**NDUFB5 – NADH dehydrogenase [ubiquinone] 1 beta subcomplex subunit 5, mitochondrial, Bos taurus**

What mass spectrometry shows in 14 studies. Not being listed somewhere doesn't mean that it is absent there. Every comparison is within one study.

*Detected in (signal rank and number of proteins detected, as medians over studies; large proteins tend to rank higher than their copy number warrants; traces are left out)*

  myoblasts: #700 of 4800 (1 study)
  sperm: #520 of 1700 (3 studies, 470 to 640)
  kidney: #1200 of 5200 (1 study)
  granulosa cells: #1100 of 4100 (1 study)
  peripheral blood lymphocytes: #910 of 1900 (1 study)
  soft palate epithelial cells (Bos taurus with Foot-and-mouth disease virus): #1200 of 2400 (1 study)
  MDBK cells (Bos taurus with Caprine alphaherpesvirus 1): #1600 of 3100 (1 study)
  MDBK cells: #1600 of 3100 (1 study)
  blastocyst: #1400 of 2300 (1 study)
  rumen epithelium: #1700 of 3000 (1 study)
  anterior pituitary: #2500 of 3800 (1 study)
  testis: #2900 of 4400 (1 study)

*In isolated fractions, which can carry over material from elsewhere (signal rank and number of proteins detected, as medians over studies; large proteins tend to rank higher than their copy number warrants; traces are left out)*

  heart, mitochondria: #84 of 3500 (1 study)